Amuc_1896 (Histone family protein DNA-binding protein), Akkermansia muciniphila

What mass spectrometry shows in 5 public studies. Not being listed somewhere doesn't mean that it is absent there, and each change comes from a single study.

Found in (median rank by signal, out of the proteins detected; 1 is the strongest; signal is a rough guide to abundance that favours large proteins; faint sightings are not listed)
- cultured cells — no. 110 of 710 (3 studies, 6 to 290)
- feces (Mus musculus with Bacteroides caecimuris with Akkermansia muciniphila) — no. 1200 of 3900 (1 study)

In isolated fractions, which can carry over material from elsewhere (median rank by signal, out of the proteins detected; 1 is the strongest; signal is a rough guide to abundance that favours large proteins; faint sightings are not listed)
- cultured cells, EV-free supernatant — no. 30 of 1000 (1 study)
- cultured cells, extracellular vesicles — no. 150 of 1200 (1 study)

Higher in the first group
- added Akkermansia muciniphila vs Bacteroides caecimuris alone, in control mice — feces of gnotobiotic mice colonized with Bacteroides caecimuris — quantified only in wild type, +Akkermansia (n=6)
- added Akkermansia muciniphila vs Bacteroides caecimuris alone, in Hsp60-deleted mice — feces of gnotobiotic mice colonized with Bacteroides caecimuris — quantified only in Hsp60 deletion, +Akkermansia (n=6)

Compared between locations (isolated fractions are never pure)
- extracellular vesicles vs EV-free supernatant — secreted fractions of Akkermansia muciniphila culture medium — 5.9-fold lower (n=3)